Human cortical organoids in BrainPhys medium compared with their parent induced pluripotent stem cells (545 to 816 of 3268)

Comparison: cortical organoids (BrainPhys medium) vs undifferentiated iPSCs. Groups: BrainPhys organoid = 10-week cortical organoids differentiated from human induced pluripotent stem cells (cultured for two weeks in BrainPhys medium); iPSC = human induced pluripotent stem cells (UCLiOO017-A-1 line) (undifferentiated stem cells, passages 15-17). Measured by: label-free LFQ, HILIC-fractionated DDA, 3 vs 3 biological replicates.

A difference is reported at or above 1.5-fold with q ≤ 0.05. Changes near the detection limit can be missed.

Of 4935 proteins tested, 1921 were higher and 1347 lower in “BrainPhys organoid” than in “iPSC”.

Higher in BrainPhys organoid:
B3GLCT (Beta-1,3-glucosyltransferase) [Q6Y288]: 9.9×; HSDL2 (Hydroxysteroid dehydrogenase-like protein 2) [Q6YN16]: 9.8×; NIPSNAP2 (Protein NipSnap homolog 2) [O75323]: 9.7×; PPP6R2 (Serine/threonine-protein phosphatase 6 regulatory subunit 2) [O75170]: 9.7×; PDK1 ([Pyruvate dehydrogenase (acetyl-transferring)] kinase isozyme 1, mitochondrial) [Q15118]: 9.7×; RAPGEF2 (Rap guanine nucleotide exchange factor 2) [A0A2R8YGD3]: 9.6×; YWHAB (14-3-3 protein beta/alpha) [P31946]: 9.5×; AGAP3 (Arf-GAP with GTPase, ANK repeat and PH domain-containing protein 3) [Q96P47]: 9.5×; TTYH3 (Protein tweety homolog 3) [Q9C0H2]: 9.4×; UNC13A (Protein unc-13 homolog A) [Q9UPW8]: 9.4×; DPY19L1 (Protein C-mannosyl-transferase DPY19L1) [Q2PZI1]: 9.3×; RAB22A (Ras-related protein Rab-22A) [Q9UL26]: 9.3×; MAOA (Amine oxidase [flavin-containing] A) [P21397]: 9.3×; CADM4 (Cell adhesion molecule 4) [Q8NFZ8]: 9.2×; MARCHF5 (E3 ubiquitin-protein ligase MARCHF5) [Q9NX47]: 9.2×; PACSIN1 (Protein kinase C and casein kinase substrate in neurons protein 1) [Q9BY11]: 9.1×; IDH3G (Isocitrate dehydrogenase [NAD] subunit gamma, mitochondrial) [P51553]: 9.1×; MSMO1 (Methylsterol monooxygenase 1) [Q15800]: 9×; DOP1B (Protein DOP1B) [Q9Y3R5]: 9×; ARSB (Arylsulfatase B) [P15848]: 8.8×.
NAXD (ATP-dependent (S)-NAD(P)H-hydrate dehydratase) [Q8IW45]: 8.7×; RAB14 (Ras-related protein Rab-14) [P61106]: 8.7×; UBASH3B (Ubiquitin-associated and SH3 domain-containing protein B) [Q8TF42]: 8.7×; INPP5A (Inositol polyphosphate-5-phosphatase A) [Q14642]: 8.7×; WDR7 (WD repeat-containing protein 7) [Q9Y4E6]: 8.7×; GSTM2 (Glutathione S-transferase Mu 2) [P28161]: 8.6×; ADGRL1 (Adhesion G protein-coupled receptor L1) [O94910]: 8.6×; PACS1 (Phosphofurin acidic cluster sorting protein 1) [Q6VY07]: 8.6×; TRIM2 (Tripartite motif-containing protein 2) [Q9C040]: 8.6×; ELAVL2 (ELAV-like protein 2) [Q12926]: 8.5×; BCS1L (Mitochondrial chaperone BCS1) [Q9Y276]: 8.5×; GNA11 (Guanine nucleotide-binding protein subunit alpha-11) [P29992]: 8.5×; RAB5C (Ras-related protein Rab-5C) [P51148]: 8.4×; HIP1R (Huntingtin-interacting protein 1-related protein) [O75146]: 8.3×; STX12 (Syntaxin-12) [Q86Y82]: 8.2×; RAP1GDS1 (Rap1 GTPase-GDP dissociation stimulator 1) [P52306]: 8.2×; RAB35 (Ras-related protein Rab-35) [Q15286]: 8.1×; AP2A2 (AP-2 complex subunit alpha-2) [O94973]: 8.1×; HP1BP3 (Heterochromatin protein 1-binding protein 3) [Q5SSJ5]: 8.1×; ITFG1 (T-cell immunomodulatory protein) [Q8TB96]: 8×.
TMEFF1 (Tomoregulin-1) [Q8IYR6]: 8×; LAMP2 (Lysosome-associated membrane glycoprotein 2) [P13473]: 8×; RMC1 (Regulator of MON1-CCZ1 complex) [Q96DM3]: 8×; RAB39B (Ras-related protein Rab-39B) [Q96DA2]: 8×; ATP6V0A1 (V-type proton ATPase 116 kDa subunit a 1) [Q93050]: 7.9×; TMEM11 (Transmembrane protein 11, mitochondrial) [P17152]: 7.9×; PRXL2B (Prostamide/prostaglandin F synthase) [Q8TBF2]: 7.9×; EPHB2 (Ephrin type-B receptor 2) [P29323]: 7.8×; ST7 (Suppressor of tumorigenicity 7 protein) [Q9NRC1]: 7.8×; ATP2B1 (Plasma membrane calcium-transporting ATPase 1) [P20020]: 7.8×; AFAP1 (Actin filament-associated protein 1) [Q8N556]: 7.7×; RRAGA (Ras-related GTP-binding protein A) [Q7L523]: 7.7×; ATP6V0D1 (V-type proton ATPase subunit d 1) [P61421]: 7.7×; IDH3B (Isocitrate dehydrogenase [NAD] subunit beta, mitochondrial) [O43837]: 7.7×; LGALS1 (Galectin-1) [P09382]: 7.7×; VPS11 (Vacuolar protein sorting-associated protein 11 homolog) [Q9H270]: 7.6×; DPYSL2 (Dihydropyrimidinase-related protein 2) [Q16555]: 7.6×; DCXR (L-xylulose reductase) [Q7Z4W1]: 7.6×; RAC1/RAC2 (Ras-related C3 botulinum toxin substrate 1) [P63000]: 7.6×; SGSH (N-sulphoglucosamine sulphohydrolase) [P51688]: 7.6×.
TUSC3 (Dolichyl-diphosphooligosaccharide--protein glycosyltransferase subunit TUSC3) [Q13454]: 7.6×; VIM (Vimentin) [P08670]: 7.5×; PDXP (Chronophin) [Q96GD0]: 7.5×; ATP5F1EP2/ATP5F1E (ATP synthase subunit epsilon-like protein, mitochondrial) [Q5VTU8]: 7.5×; NCS1 (Neuronal calcium sensor 1) [P62166]: 7.5×; MPP2 (MAGUK p55 subfamily member 2) [Q14168]: 7.5×; BLVRA (Biliverdin reductase A) [P53004]: 7.4×; THNSL1 (Threonine synthase-like 1) [Q8IYQ7]: 7.4×; MBLAC2 (Acyl-coenzyme A thioesterase MBLAC2) [Q68D91]: 7.4×; MAPRE2 (Microtubule-associated protein RP/EB family member 2) [Q15555]: 7.4×; HAGH (Hydroxyacylglutathione hydrolase, mitochondrial) [Q16775]: 7.3×; CDK14 (Cyclin-dependent kinase 14) [O94921]: 7.3×; SLC25A25 (Mitochondrial adenyl nucleotide antiporter SLC25A25) [Q6KCM7]: 7.3×; PCYOX1L (Prenylcysteine oxidase 1-like) [Q8NBM8]: 7.3×; NIT2 (Omega-amidase NIT2) [Q9NQR4]: 7.2×; ACAD9 (Complex I assembly factor ACAD9, mitochondrial) [Q9H845]: 7.2×; DDAH1 (N(G),N(G)-dimethylarginine dimethylaminohydrolase 1) [O94760]: 7.2×; TTL (Tubulin--tyrosine ligase) [Q8NG68]: 7.2×; RAB10 (Ras-related protein Rab-10) [P61026]: 7.1×; RHOA (Transforming protein RhoA) [P61586]: 7.1×.
ARL8A (ADP-ribosylation factor-like protein 8A) [Q96BM9]: 7.1×; ACO2 (Aconitate hydratase, mitochondrial) [Q99798]: 7.1×; SRGAP2 (SLIT-ROBO Rho GTPase-activating protein 2) [O75044]: 7×; GDAP1 (Ganglioside-induced differentiation-associated protein 1) [Q8TB36]: 6.9×; VPS26B (Vacuolar protein sorting-associated protein 26B) [Q4G0F5]: 6.9×; SAR1B (Small COPII coat GTPase SAR1B) [Q9Y6B6]: 6.9×; SRC (Proto-oncogene tyrosine-protein kinase Src) [P12931]: 6.9×; TUBB4A (Tubulin beta-4A chain) [P04350]: 6.8×; DSTN (Destrin) [P60981]: 6.8×; ARSA (Arylsulfatase A) [P15289]: 6.8×; SFXN1 (Sideroflexin-1) [Q9H9B4]: 6.8×.

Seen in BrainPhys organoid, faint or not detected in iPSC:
CRYL1 (Lambda-crystallin homolog) [Q9Y2S2]: 3/3 replicates; SRGAP1 (SLIT-ROBO Rho GTPase-activating protein 1) [Q7Z6B7]: 3/3 replicates; SLC17A7 (Vesicular glutamate transporter 1) [Q9P2U7]: 3/3 replicates; MMAA (Methylmalonic aciduria type A protein, mitochondrial) [Q8IVH4]: 3/3 replicates; NGEF (Ephexin-1) [Q8N5V2]: 3/3 replicates; MGLL (Monoglyceride lipase) [Q99685]: 3/3 replicates; FBXO44 (F-box only protein 44) [Q9H4M3]: 3/3 replicates; STXBP5 (Syntaxin-binding protein 5) [Q5T5C0]: 3/3 replicates; EFR3B (Protein EFR3 homolog B) [Q9Y2G0]: 3/3 replicates; PRNP (Major prion protein) [P04156]: 3/3 replicates; MT-CO1 (Cytochrome c oxidase subunit 1) [P00395]: 3/3 replicates; ACTN2 (Alpha-actinin-2) [P35609]: 3/3 replicates; ITM2B (Integral membrane protein 2B) [Q9Y287]: 3/3 replicates; TMEM163 (Transmembrane protein 163) [Q8TC26]: 3/3 replicates; CPNE6 (Copine-6) [O95741]: 3/3 replicates; SERPINI1 (Neuroserpin) [Q99574]: 3/3 replicates; PPP2R5B (Serine/threonine-protein phosphatase 2A 56 kDa regulatory subunit beta isoform) [Q15173]: 3/3 replicates; CCNY (Cyclin-Y) [Q8ND76]: 3/3 replicates; CLVS1 (Clavesin-1) [Q8IUQ0]: 3/3 replicates; RAB9B (Ras-related protein Rab-9B) [Q9NP90]: 3/3 replicates; PANX1 (Pannexin-1) [Q96RD7]: 3/3 replicates; SMPD3 (Sphingomyelin phosphodiesterase 3) [Q9NY59]: 3/3 replicates; MVB12B (Multivesicular body subunit 12B) [Q9H7P6]: 3/3 replicates.
ADGRG1 (Adhesion G-protein coupled receptor G1) [Q9Y653]: 3/3 replicates; OPHN1 (Oligophrenin-1) [O60890]: 3/3 replicates; CLSTN3 (Calsyntenin-3) [Q9BQT9]: 3/3 replicates; C2CD2L (Phospholipid transfer protein C2CD2L) [O14523]: 3/3 replicates; AMER2 (APC membrane recruitment protein 2) [Q8N7J2]: 3/3 replicates; LSM1 (U6 snRNA-associated Sm-like protein LSm1) [O15116]: 3/3 replicates; SPOCK1 (Testican-1) [Q08629]: 3/3 replicates; BMPR2 (Bone morphogenetic protein receptor type-2) [Q13873]: 3/3 replicates; CNTNAP2 (Contactin-associated protein-like 2) [Q9UHC6]: 3/3 replicates; GABBR1 (Gamma-aminobutyric acid type B receptor subunit 1) [Q9UBS5]: 3/3 replicates; PIP4P1 (Type 1 phosphatidylinositol 4,5-bisphosphate 4-phosphatase) [Q86T03]: 3/3 replicates; FUT9 (4-galactosyl-N-acetylglucosaminide 3-alpha-L-fucosyltransferase 9) [Q9Y231]: 3/3 replicates; PRICKLE2 (Prickle-like protein 2) [Q7Z3G6]: 3/3 replicates; GRID1 (Glutamate receptor ionotropic, delta-1) [Q9ULK0]: 3/3 replicates; SATB2 (DNA-binding protein SATB2) [Q9UPW6]: 3/3 replicates; MICOS13 (MICOS complex subunit MIC13) [Q5XKP0]: 3/3 replicates; PEX11B (Peroxisomal membrane protein 11B) [O96011]: 3/3 replicates; APBA1 (Amyloid-beta A4 precursor protein-binding family A member 1) [Q02410]: 3/3 replicates; CLVS2 (Clavesin-2) [Q5SYC1]: 3/3 replicates; CAMK2A (Calcium/calmodulin-dependent protein kinase type II subunit alpha) [Q9UQM7]: 3/3 replicates; PHYHIP (Phytanoyl-CoA hydroxylase-interacting protein) [Q92561]: 3/3 replicates; HS3ST1 (Heparan sulfate glucosamine 3-O-sulfotransferase 1) [O14792]: 3/3 replicates; STK32C (Serine/threonine-protein kinase 32C) [Q86UX6]: 3/3 replicates.
COMMD2 (COMM domain-containing protein 2) [Q86X83]: 3/3 replicates; TTC9B (Tetratricopeptide repeat protein 9B) [Q8N6N2]: 3/3 replicates; MPP3 (MAGUK p55 subfamily member 3) [Q13368]: 3/3 replicates; DPP10 (Inactive dipeptidyl peptidase 10) [Q8N608]: 3/3 replicates; LGI2 (Leucine-rich repeat LGI family member 2) [Q8N0V4]: 3/3 replicates; SPOCK3 (Testican-3) [Q9BQ16]: 3/3 replicates; SETD7 (Histone-lysine N-methyltransferase SETD7) [Q8WTS6]: 3/3 replicates; BLTP1 (Bridge-like lipid transfer protein family member 1) [Q2LD37]: 3/3 replicates; LMBRD2 (G-protein coupled receptor-associated protein LMBRD2) [Q68DH5]: 3/3 replicates; RABL2B/RABL2A (Rab-like protein 2B) [Q9UNT1]: 3/3 replicates; EXOC6 (Exocyst complex component 6) [Q8TAG9]: 3/3 replicates; SAT2 (Thialysine N-epsilon-acetyltransferase) [Q96F10]: 3/3 replicates; UBE2L6 (Ubiquitin/ISG15-conjugating enzyme E2 L6) [O14933]: 3/3 replicates; MRAS (Ras-related protein M-Ras) [O14807]: 3/3 replicates; FRY (Protein furry homolog) [Q5TBA9]: 3/3 replicates; TSPAN6 (Tetraspanin-6) [O43657]: 3/3 replicates; FHIT (Bis(5'-adenosyl)-triphosphatase) [P49789]: 3/3 replicates; ITGB8 (Integrin beta-8) [P26012]: 3/3 replicates; SLC4A8 (Electroneutral sodium bicarbonate exchanger 1) [Q2Y0W8]: 3/3 replicates; SDR39U1 (Epimerase family protein SDR39U1) [Q9NRG7]: 3/3 replicates; CASKIN1 (Caskin-1) [Q8WXD9]: 3/3 replicates; SLC2A13 (Proton myo-inositol cotransporter) [Q96QE2]: 3/3 replicates; CISD1 (CDGSH iron-sulfur domain-containing protein 1) [Q9NZ45]: 3/3 replicates.
ELAVL4 (ELAV-like protein 4) [P26378]: 3/3 replicates; RGS7 (Regulator of G-protein signaling 7) [P49802]: 3/3 replicates; CNTN4 (Contactin-4) [Q8IWV2]: 3/3 replicates; PLXNA3 (Plexin-A3) [P51805]: 3/3 replicates; TMLHE (Trimethyllysine dioxygenase, mitochondrial) [Q9NVH6]: 3/3 replicates; MRC2 (C-type mannose receptor 2) [Q9UBG0]: 3/3 replicates; THSD7A (Thrombospondin type-1 domain-containing protein 7A) [Q9UPZ6]: 3/3 replicates; ARSF (Arylsulfatase F) [P54793]: 3/3 replicates; CLIP3 (CAP-Gly domain-containing linker protein 3) [Q96DZ5]: 3/3 replicates; EPS8 (Epidermal growth factor receptor kinase substrate 8) [Q12929]: 3/3 replicates; SPNS1 (Protein spinster homolog 1) [Q9H2V7]: 3/3 replicates; STX16 (Syntaxin-16) [O14662]: 3/3 replicates; SV2B (Synaptic vesicle glycoprotein 2B) [Q7L1I2]: 3/3 replicates; ARHGAP44 (Rho GTPase-activating protein 44) [Q17R89]: 3/3 replicates; PCDH10 (Protocadherin-10) [Q9P2E7]: 3/3 replicates; PIK3R1 (Phosphatidylinositol 3-kinase regulatory subunit alpha) [P27986]: 3/3 replicates; SCRN3 (Secernin-3) [Q0VDG4]: 3/3 replicates; DIP2A (Disco-interacting protein 2 homolog A) [Q14689]: 3/3 replicates; ABCA3 (Phospholipid-transporting ATPase ABCA3) [Q99758]: 3/3 replicates; AGPAT3 (1-acyl-sn-glycerol-3-phosphate acyltransferase gamma) [Q9NRZ7]: 3/3 replicates; PIK3CA (Phosphatidylinositol 4,5-bisphosphate 3-kinase catalytic subunit alpha isoform) [P42336]: 3/3 replicates.

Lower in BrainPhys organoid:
TLN1 (Talin-1) [Q9Y490]: 13×; RFC4 (Replication factor C subunit 4) [P35249]: 13×; IGF2BP1 (Insulin-like growth factor 2 mRNA-binding protein 1) [Q9NZI8]: 12×; INTS13 (Integrator complex subunit 13) [Q9NVM9]: 12×; GOLGA5 (Golgin subfamily A member 5) [Q8TBA6]: 12×; UTP15 (U3 small nucleolar RNA-associated protein 15 homolog) [Q8TED0]: 12×; ROCK1 (Rho-associated protein kinase 1) [Q13464]: 12×; SRRM2 (Serine/arginine repetitive matrix protein 2) [Q9UQ35]: 12×; UGDH (UDP-glucose 6-dehydrogenase) [O60701]: 12×; USP8 (Ubiquitin carboxyl-terminal hydrolase 8) [P40818]: 12×; RBM3 (RNA-binding protein 3) [P98179]: 12×; PCK2 (Phosphoenolpyruvate carboxykinase [GTP], mitochondrial) [Q16822]: 12×; PSMD5 (26S proteasome non-ATPase regulatory subunit 5) [Q16401]: 12×.
ZNF622 (Cytoplasmic 60S subunit biogenesis factor ZNF622) [Q969S3]: 12×; PDCL3 (Phosducin-like protein 3) [Q9H2J4]: 12×; RPAP1 (RNA polymerase II-associated protein 1) [Q9BWH6]: 12×; SERPINH1 (Serpin H1) [P50454]: 11×; GIGYF2 (GRB10-interacting GYF protein 2) [Q6Y7W6]: 11×; POLDIP3 (Polymerase delta-interacting protein 3) [Q9BY77]: 11×; FTSJ3 (pre-rRNA 2'-O-ribose RNA methyltransferase FTSJ3) [Q8IY81]: 11×; CDC40 (Pre-mRNA-processing factor 17) [O60508]: 11×; NT5DC1 (5'-nucleotidase domain-containing protein 1) [Q5TFE4]: 11×; FSTL1 (Follistatin-related protein 1) [Q12841]: 11×; DNMT3A (DNA (cytosine-5)-methyltransferase 3A) [Q9Y6K1]: 11×; BRAT1 (Integrator complex assembly factor BRAT1) [Q6PJG6]: 11×; TRIP13 (Pachytene checkpoint protein 2 homolog) [Q15645]: 11×.
SERBP1 (SERPINE1 mRNA-binding protein 1) [Q8NC51]: 11×; RRP1 (Ribosomal RNA processing protein 1 homolog A) [P56182]: 11×; POLD2 (DNA polymerase delta subunit 2) [P49005]: 11×; SNW1 (SNW domain-containing protein 1) [Q13573]: 11×; TPR (Nucleoprotein TPR) [P12270]: 11×; RRP8 (Ribosomal RNA-processing protein 8) [O43159]: 11×; MTA3 (Metastasis-associated protein MTA3) [Q9BTC8]: 11×; RSF1 (Remodeling and spacing factor 1) [Q96T23]: 11×; MTMR12 (Myotubularin-related protein 12) [Q9C0I1]: 11×; TRIM24 (Transcription intermediary factor 1-alpha) [O15164]: 11×; DDX24 (ATP-dependent RNA helicase DDX24) [Q9GZR7]: 11×; RNASEH2A (Ribonuclease H2 subunit A) [O75792]: 11×; RRP1B (Ribosomal RNA processing protein 1 homolog B) [Q14684]: 11×.
AAMP (Angio-associated migratory cell protein) [Q13685]: 11×; MLH1 (DNA mismatch repair protein Mlh1) [P40692]: 11×; STAG2 (Cohesin subunit SA-2) [Q8N3U4]: 11×; CTSC (Dipeptidyl peptidase 1) [P53634]: 11×; WDR75 (WD repeat-containing protein 75) [Q8IWA0]: 11×; NIPBL (Nipped-B-like protein) [Q6KC79]: 10×; AASS (Alpha-aminoadipic semialdehyde synthase, mitochondrial) [Q9UDR5]: 10×; DDX42 (ATP-dependent RNA helicase DDX42) [Q86XP3]: 10×; PUM3 (Pumilio homolog 3) [Q15397]: 10×; PLCB3 (1-phosphatidylinositol 4,5-bisphosphate phosphodiesterase beta-3) [Q01970]: 10×; GNL3 (Guanine nucleotide-binding protein-like 3) [Q9BVP2]: 10×; BSDC1 (BSD domain-containing protein 1) [Q9NW68]: 10×; MTREX (Exosome RNA helicase MTR4) [P42285]: 10×.
BRIX1 (Ribosome biogenesis protein BRX1 homolog) [Q8TDN6]: 10×; TMOD3 (Tropomodulin-3) [Q9NYL9]: 10×; XPO4 (Exportin-4) [Q9C0E2]: 10×; WDR36 (WD repeat-containing protein 36) [Q8NI36]: 9.9×; MED1 (Mediator of RNA polymerase II transcription subunit 1) [Q15648]: 9.9×; UNG (Uracil-DNA glycosylase) [P13051]: 9.9×; CNOT3 (CCR4-NOT transcription complex subunit 3) [O75175]: 9.8×; NOSIP (Nitric oxide synthase-interacting protein) [Q9Y314]: 9.8×; LPP (Lipoma-preferred partner) [Q93052]: 9.8×; PRRC2B (Protein PRRC2B) [Q5JSZ5]: 9.7×; PAPOLA (Poly(A) polymerase alpha) [P51003]: 9.6×; TOMM34 (Mitochondrial import receptor subunit TOM34) [Q15785]: 9.6×; RRP12 (RRP12-like protein) [Q5JTH9]: 9.6×.
UTP11 (Probable U3 small nucleolar RNA-associated protein 11) [Q9Y3A2]: 9.6×; PBRM1 (Protein polybromo-1) [Q86U86]: 9.5×; HMGB3 (High mobility group protein B3) [O15347]: 9.5×; NAA50 (N-alpha-acetyltransferase 50) [Q9GZZ1]: 9.5×; ESYT1 (Extended synaptotagmin-1) [Q9BSJ8]: 9.5×; MED15 (Mediator of RNA polymerase II transcription subunit 15) [Q96RN5]: 9.5×; ANKRD17 (Ankyrin repeat domain-containing protein 17) [O75179]: 9.5×; UHRF2 (E3 ubiquitin-protein ligase UHRF2) [Q96PU4]: 9.5×; KRR1 (KRR1 small subunit processome component homolog) [Q13601]: 9.4×; RSL1D1 (Ribosomal L1 domain-containing protein 1) [O76021]: 9.3×; SARNP (SAP domain-containing ribonucleoprotein) [P82979]: 9.2×; SMARCA1 (SWI/SNF-related matrix-associated actin-dependent regulator of chromatin subfamily A member 1) [P28370]: 9.2×; NELFA (Negative elongation factor A) [Q9H3P2]: 9.2×.
NCL (Nucleolin) [P19338]: 9.1×; SEPTIN10 (Septin-10) [Q9P0V9]: 9.1×; LIMA1 (LIM domain and actin-binding protein 1) [Q9UHB6]: 9×; INTS1 (Integrator complex subunit 1) [Q8N201]: 8.9×; PUS1 (Pseudouridylate synthase 1 homolog) [Q9Y606]: 8.9×; RPF2 (Ribosome production factor 2 homolog) [Q9H7B2]: 8.8×; LSG1 (Large subunit GTPase 1 homolog) [Q9H089]: 8.8×; PQBP1 (Polyglutamine-binding protein 1) [O60828]: 8.8×; ENAH (Protein enabled homolog) [A0A0U1RRM6]: 8.7×; TTC27 (Tetratricopeptide repeat protein 27) [Q6P3X3]: 8.6×; HSPA2 (Heat shock-related 70 kDa protein 2) [P54652]: 8.6×; ZPR1 (Zinc finger protein ZPR1) [O75312]: 8.6×; SELENOH (Selenoprotein H) [Q8IZQ5]: 8.5×.